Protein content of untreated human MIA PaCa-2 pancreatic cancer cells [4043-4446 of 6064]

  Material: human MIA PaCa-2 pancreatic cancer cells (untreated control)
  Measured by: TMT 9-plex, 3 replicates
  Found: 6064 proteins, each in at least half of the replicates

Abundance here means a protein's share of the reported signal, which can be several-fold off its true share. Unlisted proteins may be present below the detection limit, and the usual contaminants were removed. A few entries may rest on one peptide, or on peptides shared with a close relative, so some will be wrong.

rank	gene	name	share (ppm)
4043	RAB28	Ras-related protein Rab-28	28
4044	MIF4GD	MIF4G domain-containing protein	28
4045	DNM2	Dynamin-2	28
4046	MEAF6	Chromatin modification-related protein MEAF6	28
4047	SIRT5	NAD-dependent protein deacylase sirtuin-5, mitochondrial	28
4048	VAMP2	Vesicle-associated membrane protein 2	28
4049	KCTD18	BTB/POZ domain-containing protein KCTD18	28
4050	MT2A	Metallothionein-2	28
4051	WDR81	WD repeat-containing protein 81	28
4052	TRAM2	Translocating chain-associated membrane protein 2	27
4053	SGPP1	Sphingosine-1-phosphate phosphatase 1	27
4054	CCDC59	Thyroid transcription factor 1-associated protein 26	27
4055	LPXN	Leupaxin	27
4056	CHCHD1	Small ribosomal subunit protein mS37	27
4057	RFT1	Man(5)GlcNAc(2)-PP-dolichol translocation protein RFT1	27
4058	TM9SF1	Transmembrane 9 superfamily member 1	27
4059	CUEDC2	CUE domain-containing protein 2	27
4060	KLHL11	Kelch-like protein 11	27
4061	NME7	Nucleoside diphosphate kinase homolog 7	27
4062	RPL39	Large ribosomal subunit protein eL39	27
4063	TSEN15	tRNA-splicing endonuclease subunit Sen15	27
4064	WRAP53	Telomerase Cajal body protein 1	27
4065	AFAP1	Actin filament-associated protein 1	27
4066	FCHO2	F-BAR domain only protein 2	27
4067	NOA1	Nitric oxide-associated protein 1	27
4068	TNRC18	Trinucleotide repeat-containing gene 18 protein	27
4069	RPUSD4	Pseudouridylate synthase RPUSD4, mitochondrial	27
4070	ETFDH	Electron transfer flavoprotein-ubiquinone oxidoreductase, mitochondrial	27
4071	IMMT	MICOS complex subunit MIC60	27
4072	UCK2	Uridine-cytidine kinase 2	27
4073	RBM45	RNA-binding protein 45	27
4074	PEX13	Peroxisomal membrane protein PEX13	27
4075	AURKB	Aurora kinase B	27
4076	UVRAG	UV radiation resistance-associated gene protein	27
4077	MAP2K4	Dual specificity mitogen-activated protein kinase kinase 4	27
4078	DPH2	2-(3-amino-3-carboxypropyl)histidine synthase subunit 2	27
4079	PHLDA1	Pleckstrin homology-like domain family A member 1	27
4080	SYPL1	Synaptophysin-like protein 1	27
4081	RNASEH2B	Ribonuclease H2 subunit B	27
4082	SLC33A1	Acetyl-coenzyme A transporter 1	27
4083	LIN9	Protein lin-9 homolog	27
4084	SAMD4B	Protein Smaug homolog 2	27
4085	CDIPT	CDP-diacylglycerol--inositol 3-phosphatidyltransferase	27
4086	EML3	Echinoderm microtubule-associated protein-like 3	27
4087	PIGK	GPI-anchor transamidase	27
4088	CLCN7	H(+)/Cl(-) exchange transporter 7	27
4089	LACTB2	Endoribonuclease LACTB2	27
4090	GPALPP1	GPALPP motifs-containing protein 1	27
4091	NUMBL	Numb-like protein	27
4092	MMGT1	ER membrane protein complex subunit 5	27
4093	PMM1	Phosphomannomutase 1	27
4094	TRIP4	Activating signal cointegrator 1	27
4095	INTS12	Integrator complex subunit 12	27
4096	DENND6A	Protein DENND6A	27
4097	CDC42EP1	Cdc42 effector protein 1	27
4098	HMGN2	Non-histone chromosomal protein HMG-17	27
4099	MICALL1	MICAL-like protein 1	27
4100	BIN3	Bridging integrator 3	27
4101	NUDT12	NAD-capped RNA hydrolase NUDT12	27
4102	TIMM29	Mitochondrial import inner membrane translocase subunit Tim29	27
4103	COX7A2L	Cytochrome c oxidase subunit 7A2-like, mitochondrial	27
4104	FAM20B	Glycosaminoglycan xylosylkinase	27
4105	HPDL	4-hydroxyphenylpyruvate dioxygenase-like protein	27
4106	VTI1B	Vesicle transport through interaction with t-SNAREs homolog 1B	27
4107	SMAP1	Stromal membrane-associated protein 1	26
4108	HSD3B7	3 beta-hydroxysteroid dehydrogenase type 7	26
4109	RMC1	Regulator of MON1-CCZ1 complex	26
4110	GSTZ1	Maleylacetoacetate isomerase	26
4111	RAD9A	Cell cycle checkpoint control protein RAD9A	26
4112	BAG1	BAG family molecular chaperone regulator 1	26
4113	SYVN1	E3 ubiquitin-protein ligase synoviolin	26
4114	HPS3	BLOC-2 complex member HPS3	26
4115	ZEB1	Zinc finger E-box-binding homeobox 1	26
4116	STRIP1	Striatin-interacting protein 1	26
4117	DCTN6	Dynactin subunit 6	26
4118	sp_TRFL_HUMAN_		26
4119	BLTP3B	Bridge-like lipid transfer protein family member 3B	26
4120	SLC35D1	Nucleotide sugar transporter SLC35D1	26
4121	NHLRC2	NHL repeat-containing protein 2	26
4122	RHBDD2	Rhomboid domain-containing protein 2	26
4123	ATP23	Mitochondrial inner membrane protease ATP23 homolog	26
4124	GABPB1	GA-binding protein subunit beta-1	26
4125	OMA1	Metalloendopeptidase OMA1, mitochondrial	26
4126	CAB39L	Calcium-binding protein 39-like	26
4127	MYO1E	Unconventional myosin-Ie	26
4128	ING5	Inhibitor of growth protein 5	26
4129	KEAP1	Kelch-like ECH-associated protein 1	26
4130	KDM2A	Lysine-specific demethylase 2A	26
4131	PIK3C2A	Phosphatidylinositol 4-phosphate 3-kinase C2 domain-containing subunit alpha	26
4132	ANAPC2	Anaphase-promoting complex subunit 2	26
4133	HPS6	BLOC-2 complex member HPS6	26
4134	ATG9A	Autophagy-related protein 9A	26
4135	GOLPH3L	Golgi phosphoprotein 3-like	26
4136	ABI1	Abl interactor 1	26
4137	MBTPS2	Membrane-bound transcription factor site-2 protease	26
4138	MRPL32	Large ribosomal subunit protein bL32m	26
4139	TTK	Dual specificity protein kinase TTK	26
4140	RPP25L	Ribonuclease P protein subunit p25-like protein	26
4141	OGFRL1	Opioid growth factor receptor-like protein 1	26
4142	CPNE2	Copine-2	26
4143	CARNMT1	Carnosine N-methyltransferase	26
4144	AGPAT2	1-acyl-sn-glycerol-3-phosphate acyltransferase beta	26
4145	CMTM6	CKLF-like MARVEL transmembrane domain-containing protein 6	26
4146	IER3IP1	Immediate early response 3-interacting protein 1	26
4147	SETDB1	Histone-lysine N-methyltransferase SETDB1	26
4148	SLC38A1	Sodium-coupled neutral amino acid symporter 1	26
4149	DNAAF10	Dynein axonemal assembly factor 10	26
4150	NDUFA12	NADH dehydrogenase [ubiquinone] 1 alpha subcomplex subunit 12	26
4151	PPFIBP1	Liprin-beta-1	26
4152	ZNF428	Zinc finger protein 428	26
4153	PTRH1	Peptidyl-tRNA hydrolase	26
4154	RNF214	RING finger protein 214	26
4155	NPTN	Neuroplastin	26
4156	ERN1	Serine/threonine-protein kinase/endoribonuclease IRE1	26
4157	GTF2B	Transcription initiation factor IIB	25
4158	DTNB	Dystrobrevin beta	25
4159	TRMT11	tRNA (guanine(10)-N(2))-methyltransferase TRMT11	25
4160	SCPEP1	Retinoid-inducible serine carboxypeptidase	25
4161	UBE2H	Ubiquitin-conjugating enzyme E2 H	25
4162	SPRY2	Protein sprouty homolog 2	25
4163	RHOF	Rho-related GTP-binding protein RhoF	25
4164	MBLAC2	Acyl-coenzyme A thioesterase MBLAC2	25
4165	YAE1	Protein YAE1 homolog	25
4166	EPG5	Ectopic P granules protein 5 homolog	25
4167	BCR	Breakpoint cluster region protein	25
4168	CCNT1	Cyclin-T1	25
4169	TBC1D23	TBC1 domain family member 23	25
4170	MRPS12	Small ribosomal subunit protein uS12m	25
4171	LCOR	Ligand-dependent corepressor	25
4172	TACO1	Translational activator of cytochrome c oxidase 1	25
4173	SPRY1	Protein sprouty homolog 1	25
4174	FBXL20	F-box/LRR-repeat protein 20	25
4175	APTX	Aprataxin	25
4176	JUN	Transcription factor Jun	25
4177	METTL15	12S rRNA N(4)-cytidine methyltransferase METTL15	25
4178	MRPL42	Large ribosomal subunit protein mL42	25
4179	SGSM3	Small G protein signaling modulator 3	25
4180	TMEM237	Transmembrane protein 237	25
4181	IKBKB	Inhibitor of nuclear factor kappa-B kinase subunit beta	25
4182	L1RE1	LINE-1 retrotransposable element ORF1 protein	25
4183	C17orf75	Protein Njmu-R1	25
4184	TFCP2	Alpha-globin transcription factor CP2	25
4185	ZCRB1	Zinc finger CCHC-type and RNA-binding motif-containing protein 1	25
4186	ZC3HAV1L	Zinc finger CCCH-type antiviral protein 1-like	25
4187	LPCAT4	Lysophospholipid acyltransferase LPCAT4	25
4188	ATP6V0C	V-type proton ATPase 16 kDa proteolipid subunit c	25
4189	ISCA2	Iron-sulfur cluster assembly 2 homolog, mitochondrial	25
4190	KAT7	Histone acetyltransferase KAT7	25
4191	MED11	Mediator of RNA polymerase II transcription subunit 11	25
4192	SCLY	Selenocysteine lyase	25
4193	DCP1A	mRNA-decapping enzyme 1A	25
4194	NAB2	NGFI-A-binding protein 2	25
4195	NR2C2AP	Nuclear receptor 2C2-associated protein	25
4196	SLC39A3	Zinc transporter ZIP3	25
4197	COG3	Conserved oligomeric Golgi complex subunit 3	25
4198	FAM184A	Protein FAM184A	25
4199	COPRS	Coordinator of PRMT5 and differentiation stimulator	25
4200	PPP3R1	Calcineurin subunit B type 1	25
4201	IFI16	Gamma-interferon-inducible protein 16	25
4202	VKORC1	Vitamin K epoxide reductase complex subunit 1	25
4203	DCP1B	mRNA-decapping enzyme 1B	25
4204	PHRF1	PHD and RING finger domain-containing protein 1	25
4205	TMEM106B	Transmembrane protein 106B	25
4206	RAB31	Ras-related protein Rab-31	24
4207	COX8A	Cytochrome c oxidase subunit 8A, mitochondrial	24
4208	KIF21B	Kinesin-like protein KIF21B	24
4209	CIAO2B	Cytosolic iron-sulfur assembly component 2B	24
4210	NSMCE2	E3 SUMO-protein ligase NSE2	24
4211	MTRES1	Mitochondrial transcription rescue factor 1	24
4212	ERLEC1	Endoplasmic reticulum lectin 1	24
4213	LGALS8	Galectin-8	24
4214	USP8	Ubiquitin carboxyl-terminal hydrolase 8	24
4215	CHM	Rab proteins geranylgeranyltransferase component A 1	24
4216	COG2	Conserved oligomeric Golgi complex subunit 2	24
4217	TSPAN11	Tetraspanin-11	24
4218	PRSS1	Serine protease 1	24
4219	MVB12A	Multivesicular body subunit 12A	24
4220	SHTN1	Shootin-1	24
4221	ORMDL1	ORM1-like protein 1	24
4222	ARB2A	Cotranscriptional regulator ARB2A	24
4223	PLK1	Serine/threonine-protein kinase PLK1	24
4224	EIF1AD	Probable RNA-binding protein EIF1AD	24
4225	VPS28	Vacuolar protein sorting-associated protein 28 homolog	24
4226	TRAPPC2B	Trafficking protein particle complex subunit 2B	24
4227	VPS25	Vacuolar protein-sorting-associated protein 25	24
4228	TLCD3A	TLC domain-containing protein 3A	24
4229	OTUD7B	OTU domain-containing protein 7B	24
4230	MIOS	GATOR2 complex protein MIOS	24
4231	STAG1	Cohesin subunit SA-1	24
4232	TAP2	Antigen peptide transporter 2	24
4233	AGA	N(4)-(beta-N-acetylglucosaminyl)-L-asparaginase	24
4234	ACAD10	Acyl-CoA dehydrogenase family member 10	24
4235	ANKRD16	Ankyrin repeat domain-containing protein 16	24
4236	PPP2R5A	Serine/threonine-protein phosphatase 2A 56 kDa regulatory subunit alpha isoform	24
4237	IL13RA1	Interleukin-13 receptor subunit alpha-1	24
4238	PPP6R1	Serine/threonine-protein phosphatase 6 regulatory subunit 1	24
4239	CNNM3	Metal transporter CNNM3	24
4240	RNF5	E3 ubiquitin-protein ligase RNF5	24
4241	MT-ND2	NADH-ubiquinone oxidoreductase chain 2	24
4242	ELMO2	Engulfment and cell motility protein 2	24
4243	SPATA20	Spermatogenesis-associated protein 20	24
4244	DNMT1	DNA (cytosine-5)-methyltransferase 1	24
4245	EIF4EBP1	Eukaryotic translation initiation factor 4E-binding protein 1	24
4246	RPUSD2	Pseudouridylate synthase RPUSD2	24
4247	RICTOR	Rapamycin-insensitive companion of mTOR	24
4248	GNG7	Guanine nucleotide-binding protein G(I)/G(S)/G(O) subunit gamma-7	24
4249	SDHAF4	Succinate dehydrogenase assembly factor 4, mitochondrial	24
4250	MAP3K7	Mitogen-activated protein kinase kinase kinase 7	24
4251	ZDHHC20	Palmitoyltransferase ZDHHC20	24
4252	UBAC2	Ubiquitin-associated domain-containing protein 2	24
4253	TUBAL3	Tubulin alpha chain-like 3	24
4254	MFSD10	Major facilitator superfamily domain-containing protein 10	24
4255	TTN	Titin	24
4256	FBXO30	F-box only protein 30	24
4257	TMEM9	Proton-transporting V-type ATPase complex assembly regulator TMEM9	23
4258	ACTR5	Actin-related protein 5	23
4259	RPS6KB1	Ribosomal protein S6 kinase beta-1	23
4260	PTGR3	Prostaglandin reductase 3	23
4261	FAM118B	Protein FAM118B	23
4262	sp_REF_HEVBR_		23
4263	SDF2L1	Stromal cell-derived factor 2-like protein 1	23
4264	KIF3A	Kinesin-like protein KIF3A	23
4265	NR2F2	COUP transcription factor 2	23
4266	NSL1	Kinetochore-associated protein NSL1 homolog	23
4267	DCHS2	Protocadherin-23	23
4268	CBLL1	E3 ubiquitin-protein ligase Hakai	23
4269	EGLN1	Egl nine homolog 1	23
4270	APH1A	Gamma-secretase subunit APH-1A	23
4271	CRIM1	Cysteine-rich motor neuron 1 protein	23
4272	COMMD5	COMM domain-containing protein 5	23
4273	UBE2D1	Ubiquitin-conjugating enzyme E2 D1	23
4274	AGGF1	Angiogenic factor with G patch and FHA domains 1	23
4275	TMOD2	Tropomodulin-2	23
4276	SYNJ2BP	Synaptojanin-2-binding protein	23
4277	MED15	Mediator of RNA polymerase II transcription subunit 15	23
4278	RREB1	Ras-responsive element-binding protein 1	23
4279	LATS1	Serine/threonine-protein kinase LATS1	23
4280	RAB22A	Ras-related protein Rab-22A	23
4281	INO80	Chromatin-remodeling ATPase INO80	23
4282	RP9	Retinitis pigmentosa 9 protein	23
4283	MCRIP2	MAPK regulated corepressor interacting protein 2	23
4284	SRGN	Serglycin	23
4285	CRYZL1	Quinone oxidoreductase-like protein 1	23
4286	EAPP	E2F-associated phosphoprotein	23
4287	IRAK1	Interleukin-1 receptor-associated kinase 1	23
4288	BCL2L1	Bcl-2-like protein 1	23
4289	B3GAT3	Galactosylgalactosylxylosylprotein 3-beta-glucuronosyltransferase 3	23
4290	SEMA3C	Semaphorin-3C	23
4291	ASPHD1	Aspartate beta-hydroxylase domain-containing protein 1	23
4292	ATF2	Cyclic AMP-dependent transcription factor ATF-2	23
4293	RASA2	Ras GTPase-activating protein 2	23
4294	SNX17	Sorting nexin-17	23
4295	TRO	Trophinin	23
4296	SWT1	Transcriptional protein SWT1	23
4297	KIF3C	Kinesin-like protein KIF3C	23
4298	MAN2B1	Lysosomal alpha-mannosidase	23
4299	HIRIP3	HIRA-interacting protein 3	23
4300	PPP2CB	Serine/threonine-protein phosphatase 2A catalytic subunit beta isoform	23
4301	ZNF121	Zinc finger protein 121	23
4302	L1CAM	Neural cell adhesion molecule L1	23
4303	TRAPPC6B	Trafficking protein particle complex subunit 6B	23
4304	GALNT10	Polypeptide N-acetylgalactosaminyltransferase 10	23
4305	CRACR2A	EF-hand calcium-binding domain-containing protein 4B	23
4306	TAF1	Transcription initiation factor TFIID subunit 1	23
4307	POLR2L	DNA-directed RNA polymerases I, II, and III subunit RPABC5	23
4308	TRIM27	Zinc finger protein RFP	23
4309	MSTO1	Protein misato homolog 1	23
4310	SPATS2L	SPATS2-like protein	23
4311	JMJD1C	Probable JmjC domain-containing histone demethylation protein 2C	23
4312	RDH13	Retinol dehydrogenase 13	23
4313	PRKCD	Protein kinase C delta type	23
4314	TNFAIP2	Tumor necrosis factor alpha-induced protein 2	23
4315	POLR1F	DNA-directed RNA polymerase I subunit RPA43	23
4316	LOXHD1	Lipoxygenase homology domain-containing protein 1	23
4317	HEATR5B	HEAT repeat-containing protein 5B	23
4318	FAIM	Fas apoptotic inhibitory molecule 1	23
4319	TSC1	Hamartin	23
4320	CNOT9	CCR4-NOT transcription complex subunit 9	23
4321	SIAE	Sialate O-acetylesterase	22
4322	LSM6	U6 snRNA-associated Sm-like protein LSm6	22
4323	RNF31	E3 ubiquitin-protein ligase RNF31	22
4324	EPM2AIP1	EPM2A-interacting protein 1	22
4325	SKA2	Spindle and kinetochore-associated protein 2	22
4326	PTPN2	Tyrosine-protein phosphatase non-receptor type 2	22
4327	ZNF346	Zinc finger protein 346	22
4328	ALG6	Dolichyl pyrophosphate Man9GlcNAc2 alpha-1,3-glucosyltransferase	22
4329	MT-ATP6	ATP synthase F(0) complex subunit a	22
4330	ATP11C	Phospholipid-transporting ATPase IG	22
4331	WDR41	WD repeat-containing protein 41	22
4332	SNF8	Vacuolar-sorting protein SNF8	22
4333	LLGL1	Lethal(2) giant larvae protein homolog 1	22
4334	OPA3	Optic atrophy 3 protein	22
4335	SS18	Protein SSXT	22
4336	AGL	Glycogen debranching enzyme	22
4337	VMA12	Vacuolar ATPase assembly protein VMA12	22
4338	MT-ND1	NADH-ubiquinone oxidoreductase chain 1	22
4339	KRBA1	Protein KRBA1	22
4340	ANTXR1	Anthrax toxin receptor 1	22
4341	ZCCHC9	Zinc finger CCHC domain-containing protein 9	22
4342	VWA8	von Willebrand factor A domain-containing protein 8	22
4343	SERPINF1	Pigment epithelium-derived factor	22
4344	SHOC2	Leucine-rich repeat protein SHOC-2	22
4345	HMGN3	High mobility group nucleosome-binding domain-containing protein 3	22
4346	NFKBIB	NF-kappa-B inhibitor beta	22
4347	MED28	Mediator of RNA polymerase II transcription subunit 28	22
4348	CFAP45	Cilia- and flagella-associated protein 45	22
4349	IL16	Pro-interleukin-16	22
4350	NOTCH1	Neurogenic locus notch homolog protein 1	22
4351	CNOT6	CCR4-NOT transcription complex subunit 6	22
4352	MBD1	Methyl-CpG-binding domain protein 1	22
4353	EML2	Echinoderm microtubule-associated protein-like 2	22
4354	SMARCD2	SWI/SNF-related matrix-associated actin-dependent regulator of chromatin subfamily D member 2	22
4355	RMND1	Required for meiotic nuclear division protein 1 homolog	22
4356	WASH2P	WAS protein family homolog 2	22
4357	MTHFS	5-formyltetrahydrofolate cyclo-ligase	22
4358	NR3C1	Glucocorticoid receptor	22
4359	RBBP5	Retinoblastoma-binding protein 5	22
4360	MTERF4	Transcription termination factor 4, mitochondrial	22
4361	SELENOT	Thioredoxin reductase-like selenoprotein T	22
4362	RIDA	2-iminobutanoate/2-iminopropanoate deaminase	22
4363	WAC	WW domain-containing adapter protein with coiled-coil	22
4364	DNAJC30	DnaJ homolog subfamily C member 30, mitochondrial	22
4365	TMEM231	Transmembrane protein 231	22
4366	CENPQ	Centromere protein Q	22
4367	VPS72	Vacuolar protein sorting-associated protein 72 homolog	22
4368	UNG	Uracil-DNA glycosylase	21
4369	UBR7	Putative E3 ubiquitin-protein ligase UBR7	21
4370	CAV2	Caveolin-2	21
4371	CGREF1	Cell growth regulator with EF hand domain protein 1	21
4372	FAT1	Protocadherin Fat 1	21
4373	SIPA1	Signal-induced proliferation-associated protein 1	21
4374	CD55	Complement decay-accelerating factor	21
4375	INIP	SOSS complex subunit C	21
4376	SKA3	Spindle and kinetochore-associated protein 3	21
4377	SRR	Serine racemase	21
4378	NPHP3	Nephrocystin-3	21
4379	GTF2H5	General transcription factor IIH subunit 5	21
4380	POLR1D	DNA-directed RNA polymerases I and III subunit RPAC2	21
4381	CWF19L2	CWF19-like protein 2	21
4382	SARM1	NAD(+) hydrolase SARM1	21
4383	GFUS	GDP-L-fucose synthase	21
4384	IFT74	Intraflagellar transport protein 74 homolog	21
4385	MRPL57	Large ribosomal subunit protein mL63	21
4386	ABHD17B	Alpha/beta hydrolase domain-containing protein 17B	21
4387	ZNF687	Zinc finger protein 687	21
4388	MTX2	Metaxin-2	21
4389	CTTNBP2NL	CTTNBP2 N-terminal-like protein	21
4390	NKTR	NK-tumor recognition protein	21
4391	MAD2L2	Mitotic spindle assembly checkpoint protein MAD2B	21
4392	GGCX	Vitamin K-dependent gamma-carboxylase	21
4393	HAUS8	HAUS augmin-like complex subunit 8	21
4394	PISD	Phosphatidylserine decarboxylase proenzyme, mitochondrial	21
4395	FAM210A	Protein FAM210A	21
4396	HLA-B	HLA class I histocompatibility antigen, B alpha chain	21
4397	C19orf53	Leydig cell tumor 10 kDa protein homolog	21
4398	ACOT8	Acyl-coenzyme A thioesterase 8	21
4399	KIF15	Kinesin-like protein KIF15	21
4400	FADD	FAS-associated death domain protein	21
4401	CAMK1	Calcium/calmodulin-dependent protein kinase type 1	21
4402	TMEM175	Endosomal/lysosomal proton channel TMEM175	21
4403	TIPIN	TIMELESS-interacting protein	21
4404	NBR1	Next to BRCA1 gene 1 protein	21
4405	BECN1	Beclin-1	21
4406	COMMD10	COMM domain-containing protein 10	21
4407	ACSS2	Acetyl-coenzyme A synthetase, cytoplasmic	21
4408	SELENOS	Selenoprotein S	21
4409	NDE1	Nuclear distribution protein nudE homolog 1	20
4410	SUMO3	Small ubiquitin-related modifier 3	20
4411	REC8	Meiotic recombination protein REC8 homolog	20
4412	PDLIM2	PDZ and LIM domain protein 2	20
4413	BRD7	Bromodomain-containing protein 7	20
4414	NFATC2IP	NFATC2-interacting protein	20
4415	RAB4A	Ras-related protein Rab-4A	20
4416	RABIF	Guanine nucleotide exchange factor MSS4	20
4417	MED24	Mediator of RNA polymerase II transcription subunit 24	20
4418	FRK	Tyrosine-protein kinase FRK	20
4419	JUNB	Transcription factor JunB	20
4420	WBP4	WW domain-binding protein 4	20
4421	NFKB2	Nuclear factor NF-kappa-B p100 subunit	20
4422	TUBB4A	Tubulin beta-4A chain	20
4423	NTPCR	Cancer-related nucleoside-triphosphatase	20
4424	TNK2	Activated CDC42 kinase 1	20
4425	MBD4	Methyl-CpG-binding domain protein 4	20
4426	STX3	Syntaxin-3	20
4427	KRAS	GTPase KRas	20
4428	PAXIP1	PAX-interacting protein 1	20
4429	ITPRIP	Inositol 1,4,5-trisphosphate receptor-interacting protein	20
4430	NDUFS6	NADH dehydrogenase [ubiquinone] iron-sulfur protein 6, mitochondrial	20
4431	IPO8	Importin-8	20
4432	FAM234A	Protein FAM234A	20
4433	RAP1A	Ras-related protein Rap-1A	20
4434	C2orf15	Uncharacterized protein C2orf15	20
4435	TSC22D1	TSC22 domain family protein 1	20
4436	PDPK1	3-phosphoinositide-dependent protein kinase 1	20
4437	TMEM167A	Protein kish-A	20
4438	ASAP1	Arf-GAP with SH3 domain, ANK repeat and PH domain-containing protein 1	20
4439	SAP30	Histone deacetylase complex subunit SAP30	20
4440	NR2F1	COUP transcription factor 1	20
4441	NBPF9	NBPF family member NBPF9	20
4442	APOOL	MICOS complex subunit MIC27	20
4443	CHD7	Chromodomain-helicase-DNA-binding protein 7	20
4444	SLC22A8	Organic anion transporter 3	20
4445	TTYH3	Protein tweety homolog 3	20
4446	DENND4C	DENN domain-containing protein 4C	20